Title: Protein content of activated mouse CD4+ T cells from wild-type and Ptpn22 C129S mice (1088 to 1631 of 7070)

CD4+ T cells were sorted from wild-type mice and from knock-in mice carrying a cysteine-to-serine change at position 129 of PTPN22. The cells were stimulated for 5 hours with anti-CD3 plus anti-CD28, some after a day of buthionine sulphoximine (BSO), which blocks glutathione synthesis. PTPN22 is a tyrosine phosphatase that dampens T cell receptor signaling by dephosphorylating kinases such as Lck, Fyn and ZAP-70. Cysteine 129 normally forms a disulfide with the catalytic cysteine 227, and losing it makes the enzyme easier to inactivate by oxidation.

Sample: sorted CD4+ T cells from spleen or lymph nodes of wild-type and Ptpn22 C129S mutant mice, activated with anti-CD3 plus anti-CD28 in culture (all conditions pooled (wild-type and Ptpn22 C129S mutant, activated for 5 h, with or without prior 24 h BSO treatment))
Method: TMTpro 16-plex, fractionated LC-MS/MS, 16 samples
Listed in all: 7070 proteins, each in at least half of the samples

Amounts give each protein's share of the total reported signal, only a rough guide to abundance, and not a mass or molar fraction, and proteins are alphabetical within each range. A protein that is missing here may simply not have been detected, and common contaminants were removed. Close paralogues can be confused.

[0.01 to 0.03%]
gene	protein id
Aak1	Q3UHJ0
Ablim1	Q8K4G5
Acads	Q07417
Aco1	P28271
Acot7	Q91V12
Acox3	Q9EPL9
Acsl4	Q9QUJ7
Acss2	Q9QXG4
Actr8	Q8R2S9
Ada	P03958
Adar	Q99MU3
Adgre5	Q9Z0M6
Adrm1	Q9JKV1
Afg2a	Q3UMC0
Afg3l2	Q8JZQ2
Agps	Q8C0I1
Aifm1	Q9Z0X1
Aimp2	Q8R010
Ak3	Q9WTP7
Akap8l	Q9R0L7
Akap9	Q70FJ1
Akr1a1	Q9JII6
Aldh6a1	Q9EQ20
Ankfy1	Q810B6
Anp32b	Q9EST5
Ap1g1	P22892
Ap1m1	P35585
Ap2m1	P84091
Ap3b1	Q9Z1T1
Ap3d1	O54774
Apaf1	O88879
Arfgef1	G3X9K3
Arhgap15	Q811M1
Arhgap25	Q8BYW1
Arhgef18	Q6P9R4
Arid1b	E9Q4N7
Arid4a	F8VPQ2
Arih1	Q9Z1K5
Arl6ip1	Q9JKW0
Armc10	Q9D0L7
Ash2l	Q91X20
Asl	Q91YI0
Atad2	Q8CDM1
Atl3	Q91YH5
Atp11c	Q9QZW0
Atp2b1	G5E829
Atp5f1d	Q9D3D9
Atp5mf	P56135
Atp6v1e1	P50518
Atxn2l	Q7TQH0
Baz1a	O88379
Bcap29	Q61334
Bcas2	Q9D287
Bcat2	O35855
Bcl11b	Q99PV8
Bcl2l13	P59017
Bdh1	Q80XN0
Birc6	O88738
Blmh	Q8R016
Brd1	G5E8P1
Brd2	Q7JJ13
Bri3bp	Q8BXV2
Cacybp	Q9CXW3
Calm1	P62204
Calu	O35887
Camk2d	Q6PHZ2
Camk4	P08414
Capza1	P47753
Cars1	Q9ER72
Casp6	O08738
Cbx1	P83917
Ccdc88b	Q4QRL3
Cd2	P08920
Cd2ap	Q9JLQ0
Cd3g	P11942
Cd6	Q61003
Cdc40	Q9DC48
Cdipt	Q8VDP6
Cdk11b	P24788
Cdkn2aip	Q8BI72
Cdv3	Q4VAA2
Cep152	A2AUM9
Cep350	E9Q309
Cers2	Q924Z4
Chd2	E9PZM4
Chd8	Q09XV5
Cisd1	Q91WS0
Cisd2	Q9CQB5
Ckap4	Q8BMK4
Ckb	Q04447
Clybl	Q8R4N0
Cmtr1	Q9DBC3
Cnot3	Q8K0V4
Cnp	P16330
Cops2	P61202
Cops3	O88543
Cops5	O35864
Cox5b	P19536
Cox6b1	P56391
Cox7c	P17665
Cpne3	Q8BT60
Cpsf2	O35218
Cpsf3	Q9QXK7
Cpsf6	Q6NVF9
Cpt2	P52825
Crebbp	P45481
Cstf1	Q99LC2
Cstf2	Q8BIQ5
Cstf3	Q99LI7
Ctdp1	Q7TSG2
Ctps1	P70698
Ctps2	P70303
Cul1	Q9WTX6
Cwc15	Q9JHS9
Cwc27	Q3TKY6
Cyb5r3	Q9DCN2
Cyc1	Q9D0M3
Cyth1	Q9QX11
Dazap1	Q9JII5
Dbt	P53395
Dcaf1	Q80TR8
Dctn2	Q99KJ8
Ddost	O54734
Ddx24	Q9ESV0
Ddx42	Q810A7
Ddx54	Q8K4L0
Decr1	Q9CQ62
Dffa	O54786
Dffb	O54788
Dhrs1	Q99L04
Dhx16	G3X8X0
Dhx8	A2A4P0
Dido1	Q8C9B9
Dlat	Q8BMF4
Dnttip2	Q8R2M2
Dpp4	P28843
Dync1i2	O88487
Echs1	Q8BH95
Ecpas	Q6PDI5
Eea1	Q8BL66
Eed	Q921E6
Eefsec	Q9JHW4
Efhd2	Q9D8Y0
Eif3d	O70194
Eif3e	P60229
Eif3k	Q9DBZ5
Eif4g3	Q80XI3
Elac2	Q80Y81
Elp1	Q7TT37
Emb	P21995
Emc1	Q8C7X2
Eny2	Q9JIX0
Ep400	Q8CHI8
Epb41	P48193
Eps15l1	Q60902
Erbin	Q80TH2
Ermp1	Q3UVK0
Ero1a	Q8R180
Erp29	P57759
Esd	Q9R0P3
Etf1	Q8BWY3
Exosc1	Q9DAA6
Exosc6	Q8BTW3
Exosc7	Q9D0M0
Ezh2	Q61188
Faf2	Q3TDN2
Fam107b	Q3TGF2
Fam114a2	Q8VE88
FAM120A	Q6A0A9
Fam133b	Q9CVI2
Fam162a	Q9D6U8
Fen1	P39749
Flot2	Q60634
Fn1	P11276
Foxk1	P42128
Fth1	P09528
Ftl1	P29391
Ftsj3	Q9DBE9
Fyn	P39688
G3bp1	P97855
Gak	Q99KY4
Galk2	Q68FH4
Galnt7	Q80VA0
Gatad2b	Q8VHR5
Gbp6	L7N1X8
Gcdh	Q60759
Gfm1	Q8K0D5
Gfpt1	P47856
Gimap1	P70224
Glrx	Q9QUH0
Glyr1	Q922P9
Gmpr2	Q99L27
Gna13	P27601
Gnb2	P62880
Gng5	Q80SZ7
Gnl3	Q8CI11
Grap2	O89100
Grb2	Q60631
Grhpr	Q91Z53
Grk6	O70293
Gsdmd	Q9D8T2
Gstk1	Q9DCM2
Gsto1	O09131
Gtf2f1	Q3THK3
Gtf3c1	Q8K284
Gtpbp1	O08582
H2-Q4	Q8HWB2
H2az2/H2az1	Q3THW5
Hacd3	Q8K2C9
Hadh	Q61425
Hdgf	P51859
Helz2	E9QAM5
Hmgcl	P38060
Hmgn2	P09602
Hnrnpdl	Q9Z130
Hpcal1/Hpca	P62748
Hprt1	P00493
Hsd17b10	O08756
Hsdl1	Q8BTX9
Hsdl2	Q2TPA8
Hspa14	Q99M31
Ide	Q9JHR7
Igf2r	Q07113
Igtp	Q9DCE9
Ik	Q9Z1M8
Ikbkb	O88351
Ikbkg	O88522
Ilf2	Q9CXY6
Impdh2	P24547
IntS13	Q8QZV7
Ints7	Q7TQK1
Ipcef1	Q5DU31
Irf3	P70671
Isg20l2	Q3U1G5
Itgb1	P09055
Itgb3	O54890
Itpr1	P11881
Itsn2	Q9Z0R6
Jak1	P52332
Kif2a	P28740
Kif3b	Q61771
Klhl26	Q8BGY4
Kmt2a	P55200
Krr1	Q8BGA5
Lactb	Q9EP89
Lap3	Q9CPY7
Lck	P06240
Letmd1	Q924L1
Lig3	P97386
Limd2	Q8BGB5
Lrba	Q9ESE1
Lsm14a	Q8K2F8
Lsm6	P62313
Lyar	Q08288
Madd	Q80U28
Magt1	Q9CQY5
Man2a1	P27046
Man2b1	O09159
Manba	Q8K2I4
Map4k4	P97820
Mark2	Q05512
Mars1	Q68FL6
Mbnl1	Q9JKP5
Mcu	Q3UMR5
Mesd	Q9ERE7
Mettl26	Q9DCS2
Mettl3	Q8C3P7
Mfap1	Q9CQU1
Mia2	Q91ZV0
Mia3	Q8BI84
Mki67	E9PVX6
Mob4	Q6PEB6
Mrpl11	Q9CQF0
Mtap	Q9CQ65
Mtarc2	Q922Q1
Mtx1	P47802
Mvp	Q9EQK5
Mycbp2	Q7TPH6
Myd88	P22366
Myef2	Q8C854
Myl6	Q60605
Myo1c	Q9WTI7
Naa10	Q9QY36
Nampt	Q99KQ4
Nap1l1	P28656
Nars1	Q8BP47
Ncbp1	Q3UYV9
Ndufb9	Q9CQJ8
Ndufs8	Q8K3J1
Ndufv2	Q9D6J6
Nek7	Q9ES74
Nfkb2	Q9WTK5
Ngdn	Q9DB96
Niban1	Q3UW53
Nit2	Q9JHW2
Nme1	P15532
Nmi	O35309
Nol7	Q9D7Z3
Nop10	Q9CQS2
Nop2	Q922K7
Npc2	Q9Z0J0
Npepl1	Q6NSR8
Nploc4	P60670
Nr3c1	P06537
Nsd3	Q6P2L6
Nup107	Q8BH74
Nup160	Q9Z0W3
Nup54	Q8BTS4
Nup85	Q8R480
Oga	Q9EQQ9
Opa1	P58281
Osbp	Q3B7Z2
Ostf1	Q62422
Otub1	Q7TQI3
Oxsr1	Q6P9R2
P10404	P10404
Paf1	Q8K2T8
Pafah1b1	P63005
Pak1ip1	Q9DCE5
Pam16	Q9CQV1
Parp14	Q2EMV9
Paxbp1	P58501
Pcif1	P59114
Pcnp	Q6P8I4
Pcnt	P48725
Pdcd6	P12815
Pde2a	Q922S4
Pdk1	Q8BFP9
Pdk3	Q922H2
Pdlim1	O70400
Pelp1	Q9DBD5
Pes1	Q9EQ61
Pfkl	P12382
Phf5a	P83870
Phip	Q8VDD9
Pigs	Q6PD26
Pigt	Q8BXQ2
Plcg1	Q62077
Pmpcb	Q9CXT8
Pnpt1	Q8K1R3
Pold1	P52431
Polr1a	O35134
Polr2e	Q80UW8
Pom121	Q8K3Z9
Ppid	Q9CR16
Ppif	Q99KR7
Ppil1	Q9D0W5
Ppil2	Q9D787
Ppm1b	P36993
Ppox	P51175
Ppp1r10	Q80W00
Ppp1r9b	Q6R891
Ppp2r5d	Q91V89
Ppp6r1	Q7TSI3
Ppt1	O88531
Prcc	Q9EQC8
Prdx3	P20108
Prkaa1	Q5EG47
Prkag1	O54950
Prkca	P20444
Prkcb	P68404
Prkcd	P28867
Prmt5	Q8CIG8
Prpf38a	Q4FK66
Prpf38b	Q80SY5
Psap	Q61207
Psmb10	O35955
Psmd12	Q9D8W5
Psmd6	Q99JI4
Ptpa	P58389
Ptpn1	P35821
Ptpn7	Q8BUM3
Ptrh2	Q8R2Y8
Pum3	Q8BKS9
Pwp1	Q99LL5
Pycard	Q9EPB4
Pycr2	Q922Q4
Q91WE4	Q91WE4
Rab10	P61027
Rab35	Q6PHN9
Rab3gap1	Q80UJ7
Rab6a	P35279
Ralgapa1	Q6GYP7
Ranbp3	Q9CT10
Raver1	Q9CW46
Rbm10	Q99KG3
Rbm12	Q8R4X3
Rbm17	Q8JZX4
Rbm19	Q8R3C6
Rbm26	Q6NZN0
Rbm27	Q5SFM8
Rbm28	Q8CGC6
Rbm5	Q91YE7
Rbm6	S4R1W5
Rcsd1	Q3UZA1
Rel	P15307
Rfc4	Q99J62
Rftn1	Q6A0D4
Rhoa	Q9QUI0
Ripor2	Q80U16
Rnf20	Q5DTM8
Rnmt	Q9D0L8
Rock2	P70336
Rpl36a	P83882
Rpl37a	P61514
Rpn2	Q9DBG6
Rprd2	Q6NXI6
Rps19	Q9CZX8
Rps21	Q9CQR2
Rps26	P62855
Rps27l	Q6ZWY3
Rrs1	Q9CYH6
RTRAF	Q9CQE8
S100a13	P97352
S100a9	P31725
Samm50	Q8BGH2
Sar1a	P36536
Sbds	P70122
Scaf8	Q6DID3
Scly	Q9JLI6
Sec11a	Q9R0P6
Sec23b	Q9D662
Sec23ip	Q6NZC7
Sec24c	G3X972
Sec61b	Q9CQS8
Sec63	Q8VHE0
Septin2	P42208
Serpinb1a	Q9D154
Sf3b4	Q8QZY9
Sh3bp1	P55194
Sh3gl1	Q62419
Slc3a2	P10852
Slc44a2	Q8BY89
Slfn1	Q9Z0I7
Slfn5	Q8CBA2
Smc4	Q8CG47
Smc5	Q8CG46
Sms	P97355
Snrnp40	Q6PE01
Snrpa	Q62189
Snrpf	P62307
Snrpg	P62309
Snx12	O70493
Snx5	Q9D8U8
Snx6	Q6P8X1
Sp2	Q9D2H6
Sp3	O70494
Spag9	Q58A65
Spr	Q64105
Sqor	Q9R112
Srbd1	Q497V5
Srpk1	O70551
Srsf10	Q9R0U0
Srsf6	Q3TWW8
Stag1	Q9D3E6
Stam2	O88811
Stat3	P42227
Stim1	P70302
Stk24	Q99KH8
Stk38	Q91VJ4
Stom	P54116
Suclg1	Q9WUM5
Swap70	Q6A028
Syne1	Q6ZWR6
Syne3	Q4FZC9
Taok3	Q8BYC6
Tbc1d1	Q60949
Tbc1d15	Q9CXF4
Tbca	P48428
Tbl1x	Q9QXE7
Tcf7	Q00417
Tcirg1	Q9JHF5
Tecpr1	Q80VP0
Tecr	Q9CY27
Tfip11	Q9ERA6
Tfrc	Q62351
Them6	Q80ZW2
Thoc1	Q8R3N6
Thy1	P01831
Tial1	P70318
Tln2	Q71LX4
Tmem109	Q3UBX0
Tmem43	Q9DBS1
Tmx1	Q8VBT0
Tmx2	Q9D710
Tmx3	Q8BXZ1
Tmx4	Q8C0L0
Tnfaip8l2	Q9D8Y7
Tomm20	Q9DCC8
Top2a	Q01320
Tp53bp1	P70399
Trappc8	E9PWG2
Trim33	Q99PP7
Tsn	Q62348
Ttc38	A3KMP2
Ttll12	Q3UDE2
Tuba4a	P68368
Tut1	Q8R3F9
Txnl1	Q8CDN6
Txnrd2	Q9JLT4
Ubap2l	Q80X50
Ube2i	P63280
Ube2m	P61082
Ube3a	O08759
Ubr5	Q80TP3
Ufd1	P70362
Umps	P13439
Unc13d	B2RUP2
Uso1	Q9Z1Z0
Usp15	Q8R5H1
Usp4	P35123
Vac14	Q80WQ2
Vapb	Q9QY76
Vbp1	P61759
Vps25	Q9CQ80
Vps26b	Q8C0E2
Vps29	Q9QZ88
Vrk3	Q8K3G5
Vsir	Q9D659
Vwa5a	Q99KC8
Vwa8	Q8CC88
Wars1	P32921
Wdr12	Q9JJA4
Wdr18	Q4VBE8
Wdr36	Q3TAQ9
Wdr43	Q6ZQL4
Wdr5	P61965
Wipf1	Q8K1I7
Wtap	Q9ER69
Xrn1	P97789
Xylt1	Q811B1
Ybx1	P62960
Ythdf3	Q8BYK6
Ywhah	P68510
Zbp1	Q9QY24
Zc3hav1	Q3UPF5
Zmpste24	Q80W54
Zmynd8	A2A484
Znf22	Q9ERU3
Znf512b	Q6PHP4
Znf592	Q8BHZ4
Znf622	Q91VY9
Znf740	Q6NZQ6
Zranb2	Q9R020